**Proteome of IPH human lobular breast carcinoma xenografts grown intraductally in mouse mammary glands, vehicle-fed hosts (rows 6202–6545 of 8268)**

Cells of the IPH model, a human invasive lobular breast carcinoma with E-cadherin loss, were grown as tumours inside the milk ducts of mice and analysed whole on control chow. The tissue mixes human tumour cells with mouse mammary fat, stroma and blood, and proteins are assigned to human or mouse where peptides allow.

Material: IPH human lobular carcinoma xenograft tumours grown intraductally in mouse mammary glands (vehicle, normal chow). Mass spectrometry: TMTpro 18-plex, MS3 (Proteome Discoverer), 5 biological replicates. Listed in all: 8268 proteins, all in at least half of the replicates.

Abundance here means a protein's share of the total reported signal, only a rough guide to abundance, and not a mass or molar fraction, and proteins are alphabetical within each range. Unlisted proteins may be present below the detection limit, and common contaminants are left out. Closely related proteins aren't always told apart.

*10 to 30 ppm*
Protein AAR2 homolog (AAR2) from Homo sapiens; Retinal-specific phospholipid-transporting ATPase ABCA4 (ABCA4) from Homo sapiens; Abl interactor 2 (ABI2) from Homo sapiens; Acyl-coenzyme A thioesterase 8 (Acot8) from Mus musculus; Lysophosphatidic acid phosphatase type 6 (Acp6) from Mus musculus; Acyl-CoA synthetase short-chain family member 3, mitochondrial (Acss3) from Mus musculus; Alpha-centractin (ACTR1A) from Homo sapiens; Acireductone dioxygenase (ADI1) from Homo sapiens; 2-aminoethanethiol dioxygenase (Ado) from Mus musculus; AFG1-like ATPase (AFG1L) from Homo sapiens; ATPase family gene 2 protein homolog A (AFG2A) from Homo sapiens.
Acylglycerol kinase, mitochondrial (Agk) from Mus musculus; 1,5-anhydro-D-fructose reductase (Akr1e2) from Mus musculus; Acidic leucine-rich nuclear phosphoprotein 32 family member B (Anp32b) from Mus musculus; Annexin A11 (ANXA11) from Homo sapiens; Methylthioribulose-1-phosphate dehydratase (Apip) from Mus musculus; DNA dC->dU-editing enzyme APOBEC-3F (APOBEC3F) from Homo sapiens; PRA1 family protein 3 (ARL6IP5) from Homo sapiens; ADP-ribosylation factor-like protein 8A (ARL8A) from Homo sapiens; Cyclic AMP-dependent transcription factor ATF-2 (ATF2) from Homo sapiens; Autophagy-related protein 16-1 (Atg16l1) from Mus musculus; Plasma membrane calcium-transporting ATPase 1 (Atp2b1) from Mus musculus.
Plasma membrane calcium-transporting ATPase 4 (Atp2b4) from Mus musculus; BAR/IMD domain-containing adapter protein 2 (Baiap2) from Mus musculus; Bromodomain adjacent to zinc finger domain protein 2A (BAZ2A) from Homo sapiens; 2-oxoisovalerate dehydrogenase subunit alpha, mitochondrial (BCKDHA) from Homo sapiens; Bcl-2-associated transcription factor 1 (Bclaf1) from Mus musculus; BET1-like protein (Bet1l) from Mus musculus; Class E basic helix-loop-helix protein 40 (BHLHE40) from Homo sapiens; BRCA1-associated protein (BRAP) from Homo sapiens; Ester hydrolase C11orf54 (C11orf54) from Homo sapiens; Uncharacterized protein C1orf198 (C1orf198) from Homo sapiens; Uncharacterized protein C1orf50 (C1orf50) from Homo sapiens.
Complement C1q subcomponent subunit B (C1qb) from Mus musculus; UPF0461 protein C5orf24 (C5orf24) from Homo sapiens; Caspase activity and apoptosis inhibitor 1 (CAAP1) from Homo sapiens; Guided entry of tail-anchored proteins factor CAMLG (CAMLG) from Homo sapiens; Coiled-coil and C2 domain-containing protein 1B (CC2D1B) from Homo sapiens; Coiled-coil domain-containing protein 32 (CCDC32) from Homo sapiens; Coiled-coil domain-containing protein 80 (Ccdc80) from Mus musculus; Cell division cycle protein 16 homolog (Cdc16) from Mus musculus; Cyclin-dependent kinase 17 (CDK17) from Homo sapiens; Threonylcarbamoyladenosine tRNA methylthiotransferase (CDKAL1) from Homo sapiens; Cadherin EGF LAG seven-pass G-type receptor 1 (CELSR1) from Homo sapiens.
Centrin-3 (Cetn3) from Mus musculus; MICOS complex subunit Mic25 (Chchd6) from Mus musculus; Chromodomain-helicase-DNA-binding protein 6 (CHD6) from Homo sapiens; Neural cell adhesion molecule L1-like protein (Chl1) from Mus musculus; Charged multivesicular body protein 1a (CHMP1A) from Homo sapiens; Inhibitor of nuclear factor kappa-B kinase subunit alpha (CHUK) from Homo sapiens; Cytosolic iron-sulfur assembly component 3 (CIAO3) from Homo sapiens; Creatine kinase U-type, mitochondrial (Ckmt1) from Mus musculus; Circadian locomoter output cycles protein kaput (Clock) from Mus musculus; Clustered mitochondria protein homolog (Cluh) from Mus musculus; Chymase (Cma1) from Mus musculus.
CCHC-type zinc finger nucleic acid binding protein (CNBP) from Homo sapiens; Calponin-3 (Cnn3) from Mus musculus; Cytochrome c oxidase assembly factor 3 homolog, mitochondrial (COA3) from Homo sapiens; Ubiquinone biosynthesis O-methyltransferase, mitochondrial (Coq3) from Mus musculus; Cytochrome c oxidase subunit 6A1, mitochondrial (Cox6a1) from Mus musculus; Carboxypeptidase B2 (Cpb2) from Mus musculus; Cytoplasmic polyadenylation element-binding protein 4 (CPEB4) from Homo sapiens; Carboxypeptidase M (CPM) from Homo sapiens; Exportin-2 (Cse1l) from Mus musculus; C-terminal-binding protein 2 (CTBP2) from Homo sapiens; CTD small phosphatase-like protein 2 (CTDSPL2) from Homo sapiens.
Beta-catenin-like protein 1 (CTNNBL1) from Homo sapiens; Cytochrome b5 reductase 4 (CYB5R4) from Homo sapiens; Cytoplasmic FMR1-interacting protein 1 (CYFIP1) from Homo sapiens; Disabled homolog 2 (DAB2) from Homo sapiens; Probable ATP-dependent RNA helicase DDX6 (DDX6) from Homo sapiens; C-myc promoter-binding protein (DENND4A) from Homo sapiens; Putative pre-mRNA-splicing factor ATP-dependent RNA helicase DHX32 (Dhx32) from Mus musculus; Disks large homolog 1 (Dlg1) from Mus musculus; Dedicator of cytokinesis protein 1 (DOCK1) from Homo sapiens; Dipeptidyl peptidase 4 (DPP4) from Homo sapiens; Dihydropyrimidinase-related protein 2 (DPYSL2) from Homo sapiens.
Dystonin (DST) from Homo sapiens; E3 ubiquitin-protein ligase DTX3L (Dtx3l) from Mus musculus; Enoyl-CoA hydratase domain-containing protein 2, mitochondrial (ECHDC2) from Homo sapiens; EF-hand domain-containing protein D1 (Efhd1) from Mus musculus; Eukaryotic translation initiation factor 2A (EIF2A) from Homo sapiens; Zinc phosphodiesterase ELAC protein 1 (Elac1) from Mus musculus; Zinc phosphodiesterase ELAC protein 2 (Elac2) from Mus musculus; Engulfment and cell motility protein 2 (Elmo2) from Mus musculus; Elongator complex protein 1 (Elp1) from Mus musculus; ER membrane protein complex subunit 1 (Emc1) from Mus musculus; ER membrane protein complex subunit 10 (EMC10) from Homo sapiens.
Echinoderm microtubule-associated protein-like 1 (Eml1) from Mus musculus; Enolase-phosphatase E1 (ENOPH1) from Homo sapiens; ELKS/Rab6-interacting/CAST family member 1 (Erc1) from Mus musculus; Ena/VASP-like protein (EVL) from Homo sapiens; Exosome complex component CSL4 (EXOSC1) from Homo sapiens; Exosome complex component RRP45 (Exosc9) from Mus musculus; Exosome complex component RRP45 (EXOSC9) from Homo sapiens; Protein phosphatase EYA3 (EYA3) from Homo sapiens; Coagulation factor XII (F12) from Mus musculus; FAS-associated death domain protein (FADD) from Homo sapiens; Protein FAM151B (FAM151B) from Homo sapiens.
Phenylalanine--tRNA ligase, mitochondrial (Fars2) from Mus musculus; Phenylalanine--tRNA ligase alpha subunit (Farsa) from Mus musculus; F-box/LRR-repeat protein 20 (FBXL20) from Homo sapiens; Ferrochelatase, mitochondrial (FECH) from Homo sapiens; Fibroblast growth factor 13 (Fgf13) from Mus musculus; Fibroblast growth factor receptor 1 (FGFR1) from Homo sapiens; Dimethylaniline monooxygenase [N-oxide-forming] 2 (Fmo2) from Mus musculus; Forkhead box protein O3 (FOXO3) from Homo sapiens; Forkhead box protein P1 (FOXP1) from Homo sapiens; Forkhead box protein P4 (FOXP4) from Homo sapiens; GRB2-associated-binding protein 1 (GAB1) from Homo sapiens.
GA-binding protein subunit beta-2 (GABPB2) from Homo sapiens; N-acetylgalactosamine-6-sulfatase (GALNS) from Homo sapiens; 1,4-alpha-glucan-branching enzyme (Gbe1) from Mus musculus; Rab GDP dissociation inhibitor alpha (Gdi1) from Mus musculus; Lysophospholipase D GDPD1 (GDPD1) from Homo sapiens; GDP-D-glucose phosphorylase 1 (GDPGP1) from Homo sapiens; Beta-galactosidase (Glb1) from Mus musculus; Beta-galactosidase-1-like protein 2 (Glb1l2) from Mus musculus; Glycosyltransferase 8 domain-containing protein 1 (GLT8D1) from Homo sapiens; Glia maturation factor beta (Gmfb) from Mus musculus; Mannose-1-phosphate guanylyltransferase regulatory subunit alpha (Gmppa) from Mus musculus.
Guanine nucleotide-binding protein subunit alpha-11 (GNA11) from Homo sapiens; Golgi phosphoprotein 3 (Golph3) from Mus musculus; Glypican-1 (Gpc1) from Mus musculus; Glypican-4 (Gpc4) from Mus musculus; Glycerol-3-phosphate dehydrogenase, mitochondrial (Gpd2) from Mus musculus; Glutathione S-transferase A3 (Gsta3) from Mus musculus; Glutathione S-transferase Mu 4 (GSTM4) from Homo sapiens; Guanylate cyclase soluble subunit beta-1 (Gucy1b1) from Mus musculus; Histone deacetylase 5 (Hdac5) from Mus musculus; Histone deacetylase 7 (HDAC7) from Homo sapiens; Histone deacetylase 9 (HDAC9) from Homo sapiens.
E3 ubiquitin-protein ligase HECTD3 (HECTD3) from Homo sapiens; Hexokinase-3 (Hk3) from Mus musculus; SWI/SNF-related matrix-associated actin-dependent regulator of chromatin subfamily E member 1-related (HMG20B) from Homo sapiens; Heterogeneous nuclear ribonucleoprotein A0 (Hnrnpa0) from Mus musculus; Protein Hook homolog 1 (Hook1) from Mus musculus; BLOC-2 complex member HPS6 (HPS6) from Homo sapiens; Hyccin 2 (HYCC2) from Homo sapiens; Insulin-like growth factor-binding protein 5 (Igfbp5) from Mus musculus; Integrator complex subunit 5 (INTS5) from Homo sapiens; Integrin alpha-3 (ITGA3) from Homo sapiens; Inositol 1,4,5-trisphosphate-gated calcium channel ITPR1 (ITPR1) from Homo sapiens.
Transcription factor JunB (JUNB) from Homo sapiens; Kazrin (KAZN) from Homo sapiens; Putative monooxygenase p33MONOX (KIAA1191) from Homo sapiens; Uncharacterized protein KIAA1671 (KIAA1671) from Homo sapiens; Kinesin-like protein KIF23 (KIF23) from Homo sapiens; Kynurenine--oxoglutarate transaminase 1 (Kyat1) from Mus musculus; Kynurenine--oxoglutarate transaminase 3 (Kyat3) from Mus musculus; Phosphatidylcholine-sterol acyltransferase (Lcat) from Mus musculus; Neutrophil gelatinase-associated lipocalin (Lcn2) from Mus musculus; LIM domain-containing protein 2 (Limd2) from Mus musculus; Protein lin-54 homolog (LIN54) from Homo sapiens.
Lipopolysaccharide-responsive and beige-like anchor protein (Lrba) from Mus musculus; Leucine-rich repeat-containing protein 20 (Lrrc20) from Mus musculus; Latent-transforming growth factor beta-binding protein 4 (Ltbp4) from Mus musculus; Leucine zipper protein 1 (Luzp1) from Mus musculus; Acyl-protein thioesterase 2 (LYPLA2) from Homo sapiens; Lysophospholipase-like protein 1 (Lyplal1) from Mus musculus; LysM and putative peptidoglycan-binding domain-containing protein 2 (LYSMD2) from Homo sapiens; Protein LZIC (Lzic) from Mus musculus; Microtubule-associated protein RP/EB family member 2 (MAPRE2) from Homo sapiens; Mediator of RNA polymerase II transcription subunit 1 (MED1) from Homo sapiens; RNA-binding protein MEX3D (MEX3D) from Homo sapiens.
Microfibrillar-associated protein 5 (MFAP5) from Homo sapiens; Matrix Gla protein (MGP) from Homo sapiens; [F-actin]-monooxygenase MICAL2 (MICAL2) from Homo sapiens; MIF4G domain-containing protein (Mif4gd) from Mus musculus; Ubiquitin carboxyl-terminal hydrolase MINDY-3 (MINDY3) from Homo sapiens; Uncharacterized protein MISP3 (MISP3) from Homo sapiens; MOB kinase activator 2 (MOB2) from Homo sapiens; Mannose-P-dolichol utilization defect 1 protein (Mpdu1) from Mus musculus; Double-strand break repair protein MRE11 (Mre11) from Mus musculus; Large ribosomal subunit protein uL16m (MRPL16) from Homo sapiens; Large ribosomal subunit protein bL27m (MRPL27) from Homo sapiens.
Large ribosomal subunit protein uL3m (Mrpl3) from Mus musculus; Large ribosomal subunit protein mL40 (MRPL40) from Homo sapiens; Large ribosomal subunit protein mL45 (Mrpl45) from Mus musculus; Large ribosomal subunit protein mL54 (MRPL54) from Homo sapiens; Large ribosomal subunit protein mL65 (MRPS30) from Homo sapiens; Small ribosomal subunit protein mS31 (Mrps31) from Mus musculus; Ribosome-recycling factor, mitochondrial (Mrrf) from Mus musculus; RNA-binding protein Musashi homolog 1 (MSI1) from Homo sapiens; Myotubularin-related protein 9 (Mtmr9) from Mus musculus; Myb-binding protein 1A (Mybbp1a) from Mus musculus; Myosin-binding protein C, slow-type (MYBPC1) from Homo sapiens.
Myosin-binding protein H (Mybph) from Mus musculus; E3 ubiquitin-protein ligase MYCBP2 (Mycbp2) from Mus musculus; Myosin regulatory light polypeptide 9 (MYL9) from Homo sapiens; N-acetyl-D-glucosamine kinase (Nagk) from Mus musculus; Nuclear autoantigenic sperm protein (Nasp) from Mus musculus; Condensin complex subunit 2 (NCAPH) from Homo sapiens; Neutral cholesterol ester hydrolase 1 (NCEH1) from Homo sapiens; Nuclear receptor corepressor 1 (NCOR1) from Homo sapiens; NADH dehydrogenase [ubiquinone] 1 alpha subcomplex assembly factor 4 (Ndufaf4) from Mus musculus; NADH dehydrogenase [ubiquinone] flavoprotein 3, mitochondrial (Ndufv3) from Mus musculus; Nebulin (NEB) from Homo sapiens.
Nectin-2 (NECTIN2) from Homo sapiens; H/ACA ribonucleoprotein complex subunit 2 (Nhp2) from Mus musculus; NF-kappa-B inhibitor-interacting Ras-like protein 1 (NKIRAS1) from Homo sapiens; Nicotinamide/nicotinic acid mononucleotide adenylyltransferase 3 (Nmnat3) from Mus musculus; Nucleolar protein 56 (Nop56) from Mus musculus; Neural proliferation differentiation and control protein 1 (NPDC1) from Homo sapiens; Iron-sulfur cluster transfer protein NUBPL (NUBPL) from Homo sapiens; U8 snoRNA-decapping enzyme (NUDT16) from Homo sapiens; Tudor-interacting repair regulator protein (Nudt16l1) from Mus musculus; Bis(5'-nucleosyl)-tetraphosphatase [asymmetrical] (Nudt2) from Mus musculus; Cleavage and polyadenylation specificity factor subunit 5 (NUDT21) from Homo sapiens.
ADP-ribose pyrophosphatase, mitochondrial (Nudt9) from Mus musculus; Nucleoporin NUP35 (NUP35) from Homo sapiens; Nucleoporin Nup37 (Nup37) from Mus musculus; Protein O-GlcNAcase (Oga) from Mus musculus; 2-oxoglutarate and iron-dependent oxygenase domain-containing protein 2 (OGFOD2) from Homo sapiens; UDP-N-acetylglucosamine--peptide N-acetylglucosaminyltransferase 110 kDa subunit (Ogt) from Mus musculus; Metalloendopeptidase OMA1, mitochondrial (OMA1) from Homo sapiens; tRNA N6-adenosine threonylcarbamoyltransferase, mitochondrial (OSGEPL1) from Homo sapiens; Phosphofurin acidic cluster sorting protein 2 (PACS2) from Homo sapiens; Protein-L-isoaspartate(D-aspartate) O-methyltransferase (Pcmt1) from Mus musculus; Purkinje cell protein 4-like protein 1 (Pcp4l1) from Mus musculus.
ProSAAS (Pcsk1n) from Mus musculus; Programmed cell death protein 6 (PDCD6) from Homo sapiens; p53 and DNA damage-regulated protein 1 (Pdrg1) from Mus musculus; All trans-polyprenyl-diphosphate synthase PDSS2 (PDSS2) from Homo sapiens; Chronophin (PDXP) from Homo sapiens; Phagosome assembly factor 1 (PHAF1) from Homo sapiens; Polyhomeotic-like protein 3 (PHC3) from Homo sapiens; Peptidyl-prolyl cis-trans isomerase NIMA-interacting 4 (Pin4) from Mus musculus; Phospholipid phosphatase 3 (Plpp3) from Mus musculus; Protein O-glucosyltransferase 3 (Poglut3) from Mus musculus; DNA polymerase delta subunit 4 (POLD4) from Homo sapiens.
DNA-directed RNA polymerase III subunit RPC4 (POLR3D) from Homo sapiens; Peptidyl-prolyl cis-trans isomerase E (Ppie) from Mus musculus; RING-type E3 ubiquitin-protein ligase PPIL2 (PPIL2) from Homo sapiens; Inositol hexakisphosphate and diphosphoinositol-pentakisphosphate kinase 2 (PPIP5K2) from Homo sapiens; Protein phosphatase 1L (PPM1L) from Homo sapiens; Serine/threonine-protein phosphatase PP1-gamma catalytic subunit (PPP1CC) from Homo sapiens; Protein phosphatase 1 regulatory subunit 1A (Ppp1r1a) from Mus musculus; Protein phosphatase 1 regulatory subunit 3D (PPP1R3D) from Homo sapiens; Serine/threonine-protein phosphatase 4 regulatory subunit 1 (PPP4R1) from Homo sapiens; Polyglutamine-binding protein 1 (Pqbp1) from Mus musculus; Peroxiredoxin-4 (Prdx4) from Mus musculus.
Peroxiredoxin-4 (PRDX4) from Homo sapiens; cAMP-dependent protein kinase type II-beta regulatory subunit (PRKAR2B) from Homo sapiens; 26S proteasome non-ATPase regulatory subunit 1 (Psmd1) from Mus musculus; 26S proteasome non-ATPase regulatory subunit 8 (Psmd8) from Mus musculus; Periodic tryptophan protein 2 homolog (PWP2) from Homo sapiens; UPF0489 protein C5orf22 homolog (Q8BGC1) from Mus musculus; Uncharacterized protein C1orf198 homolog (Q8C3W1) from Mus musculus; UV excision repair protein RAD23 homolog A (Rad23a) from Mus musculus; Ribokinase (Rbks) from Mus musculus; Retinol-binding protein 1 (Rbp1) from Mus musculus; Resistin (Retn) from Mus musculus.
Oligoribonuclease, mitochondrial (Rexo2) from Mus musculus; Refilin-B (Rflnb) from Mus musculus; DNA-binding protein RFXANK (RFXANK) from Homo sapiens; Regulator of cell cycle RGCC (Rgcc) from Mus musculus; GTP-binding protein Rheb (RHEB) from Homo sapiens; GTP-binding protein Rheb (Rheb) from Mus musculus; Regulator of microtubule dynamics protein 1 (Rmdn1) from Mus musculus; E3 ubiquitin-protein ligase RING2 (RNF2) from Homo sapiens; RING finger protein 214 (RNF214) from Homo sapiens; Ribose-5-phosphate isomerase (Rpia) from Mus musculus; Large ribosomal subunit protein uL3 (Rpl3) from Mus musculus.
Large ribosomal subunit protein eL34 (RPL34) from Homo sapiens; Small ribosomal subunit protein eS1 (Rps3a) from Mus musculus; Ras-related protein R-Ras (RRAS) from Homo sapiens; Sorting and assembly machinery component 50 homolog (SAMM50) from Homo sapiens; Succinate dehydrogenase [ubiquinone] iron-sulfur subunit, mitochondrial (SDHB) from Homo sapiens; Serine dehydratase-like (Sdsl) from Mus musculus; Neuronal-specific septin-3 (SEPTIN3) from Homo sapiens; Protein SERAC1 (SERAC1) from Homo sapiens; Alpha-1-antitrypsin 1-4 (Serpina1d) from Mus musculus; Serine protease inhibitor A3C (Serpina3c) from Mus musculus; Sideroflexin-2 (SFXN2) from Homo sapiens.
Sideroflexin-4 (SFXN4) from Homo sapiens; Sphingosine-1-phosphate lyase 1 (SGPL1) from Homo sapiens; N-sulphoglucosamine sulphohydrolase (SGSH) from Homo sapiens; SH3 domain-binding glutamic acid-rich protein (SH3BGR) from Homo sapiens; Endophilin-B1 (SH3GLB1) from Homo sapiens; SHC-transforming protein 1 (Shc1) from Mus musculus; Mitochondrial dicarboxylate carrier (Slc25a10) from Mus musculus; Mitochondrial glutamate carrier 1 (SLC25A22) from Homo sapiens; Sodium/hydrogen exchanger 9 (Slc9a9) from Mus musculus; Nonsense-mediated mRNA decay factor SMG7 (Smg7) from Mus musculus; Sphingomyelin phosphodiesterase 2 (Smpd2) from Mus musculus.
Acid sphingomyelinase-like phosphodiesterase 3b (SMPDL3B) from Homo sapiens; Sterol O-acyltransferase 1 (SOAT1) from Homo sapiens; Son of sevenless homolog 1 (SOS1) from Homo sapiens; Spartin (Spart) from Mus musculus; SLIT-ROBO Rho GTPase-activating protein 3 (SRGAP3) from Homo sapiens; Spermidine synthase (Srm) from Mus musculus; Serine/arginine repetitive matrix protein 2 (Srrm2) from Mus musculus; Microtubule nucleation factor SSNA1 (SSNA1) from Homo sapiens; Syntaxin-17 (STX17) from Homo sapiens; Suppressor of fused homolog (SUFU) from Homo sapiens; Surfeit locus protein 1 (Surf1) from Mus musculus.
Synapsin-1 (SYN1) from Homo sapiens; Synaptojanin-2-binding protein (Synj2bp) from Mus musculus; Transforming acidic coiled-coil-containing protein 1 (Tacc1) from Mus musculus; Transcription initiation factor TFIID subunit 8 (TAF8) from Homo sapiens; Putative deoxyribonuclease TATDN3 (Tatdn3) from Mus musculus; Tax1-binding protein 1 (TAX1BP1) from Homo sapiens; Testis development-related protein (Tdrp) from Mus musculus; Teneurin-4 (Tenm4) from Mus musculus; Thy-1 membrane glycoprotein (Thy1) from Mus musculus; Mitochondrial import inner membrane translocase subunit Tim17-B (TIMM17B) from Homo sapiens; Metalloproteinase inhibitor 1 (TIMP1) from Homo sapiens.
Triokinase/FMN cyclase (Tkfc) from Mus musculus; Transmembrane protein 120A (Tmem120a) from Mus musculus; Trimethyllysine dioxygenase, mitochondrial (TMLHE) from Homo sapiens; Thioredoxin-related transmembrane protein 4 (Tmx4) from Mus musculus; TNFAIP3-interacting protein 1 (Tnip1) from Mus musculus; DNA topoisomerase 3-beta-1 (TOP3B) from Homo sapiens; Torsin-1B (Tor1b) from Mus musculus; Multifunctional methyltransferase subunit TRM112-like protein (Trmt112) from Mus musculus; tRNA (guanine(27)-N(2))-dimethyltransferase (TRMT1L) from Homo sapiens; Mitochondrial tRNA-specific 2-thiouridylase 1 (Trmu) from Mus musculus; Tetraspanin-14 (TSPAN14) from Homo sapiens.
Translocator protein (TSPO) from Homo sapiens; Tetratricopeptide repeat protein 13 (TTC13) from Homo sapiens; Tubulin--tyrosine ligase-like protein 12 (Ttll12) from Mus musculus; Tubulin beta-6 chain (TUBB6) from Homo sapiens; Speckle targeted PIP5K1A-regulated poly(A) polymerase (TUT1) from Homo sapiens; Ubiquitin-like modifier-activating enzyme 6 (Uba6) from Mus musculus; UBX domain-containing protein 1 (Ubxn1) from Mus musculus; Uroporphyrinogen decarboxylase (UROD) from Homo sapiens; Protein virilizer homolog (VIRMA) from Homo sapiens; Vacuolar ATPase assembly protein VMA22 (Vma22) from Mus musculus; Vacuolar protein sorting-associated protein 18 homolog (VPS18) from Homo sapiens.
von Willebrand factor A domain-containing protein 1 (Vwa1) from Mus musculus; WW domain-binding protein 4 (WBP4) from Homo sapiens; WD repeat and FYVE domain-containing protein 3 (WDFY3) from Homo sapiens; WD repeat-containing protein 13 (WDR13) from Homo sapiens; WD repeat-containing protein 41 (WDR41) from Homo sapiens; WD repeat-containing protein 70 (WDR70) from Homo sapiens; E3 ubiquitin-protein ligase XIAP (XIAP) from Homo sapiens; Exportin-4 (XPO4) from Homo sapiens; Exportin-5 (Xpo5) from Mus musculus; Zinc finger CCHC domain-containing protein 17 (ZCCHC17) from Homo sapiens; AN1-type zinc finger protein 6 (ZFAND6) from Homo sapiens.
Zinc finger FYVE domain-containing protein 1 (ZFYVE1) from Homo sapiens; Zinc finger MIZ domain-containing protein 1 (Zmiz1) from Mus musculus; NFX1-type zinc finger-containing protein 1 (ZNFX1) from Homo sapiens.